# Polar metabolites in the 2 cm root segment of wild-type Arabidopsis thaliana grown on artificial soil

Wild-type Arabidopsis thaliana seedlings were grown for three weeks on ArtSoil, an artificial soil system, and their roots were cut into segments at 2, 4 and 6 cm from the root tip. This page covers the segment nearest the tip. The roots were rinsed and blotted, and polar metabolites were extracted and profiled by gas chromatography-mass spectrometry after chemical derivatization.

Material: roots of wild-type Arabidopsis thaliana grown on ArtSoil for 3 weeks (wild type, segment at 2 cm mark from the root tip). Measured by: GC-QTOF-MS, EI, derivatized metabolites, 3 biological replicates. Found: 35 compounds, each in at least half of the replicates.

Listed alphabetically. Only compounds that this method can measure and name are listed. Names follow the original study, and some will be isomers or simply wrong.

2-Oxoglutaric acid
Alanine
Asparagine
Aspartic acid
Citric acid or Isocitric acid
Fructose
Fumaric acid
GABA
Gluconic acid
Glucose
Glutamic acid
Glutamine
Glyceric acid
Glycerol
Glycine
Hexose phosphate
Isoleucine
Leucine
Lysine
Malic acid
Mannitol
Methionine
myo-Inositol
Phenylalanine
Proline
Pyroglutamic acid
Pyruvic acid
Raffinose
Serine
Shikimic acid
Sorbitol
Succinic acid
Sucrose
Threonine
Valine

The panel covers amino acids, TCA-cycle acids, sugars and polyols. Mannitol and sorbitol are not typical Arabidopsis metabolites and may partly come from root-associated microbes, because the roots were grown in colonized soil and only rinsed.